== Mus musculus Gtsf1 (Gametocyte-specific factor 1) ==

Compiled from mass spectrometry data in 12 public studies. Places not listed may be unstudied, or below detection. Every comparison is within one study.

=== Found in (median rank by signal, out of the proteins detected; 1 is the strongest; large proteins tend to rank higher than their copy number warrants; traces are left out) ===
* round spermatids	rank 1400 of 6100 (2 studies, 1100 to 1700)
* testis	rank 1600 of 5100 (6 studies, 1300 to 4600)
* mini-oocytes	rank 1900 of 6000 (1 study)
* full-grown oocytes	rank 1700 of 3200 (2 studies, 1400 to 2100)
* oocytes	rank 2300 of 4700 (2 studies, 2100 to 2400)
* spermatogonia	rank 4100 of 7300 (1 study)

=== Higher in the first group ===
* 4F mini-oocytes (day 21) vs in vivo fully grown oocytes [oocyte-like cells (mini-oocytes) induced in culture from mouse embryonic stem cells vs fully grown oocytes collected from ovaries of mice]: 1.5-fold (n=3)
* round spermatids vs late diplotene spermatocytes [sorted male germ cells from mouse testis]: 2-fold (n=3)
* zygotene vs leptotene spermatocytes [sorted male germ cells from mouse testis]: 3.5-fold (n=3)

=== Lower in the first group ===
* blastocyst vs full-grown oocyte [blastocysts from C57BL/6J female x PWK/PhJ male mice, cultured in vitro from 8-cell embryos vs full-grown oocytes of C57BL/6J female mice]: quantified only in Full-grown oocyte (n=2)
* human aromatase overexpression (AROM+) vs wild type [testis of 11-month-old male mice]: 2.6-fold (n=3)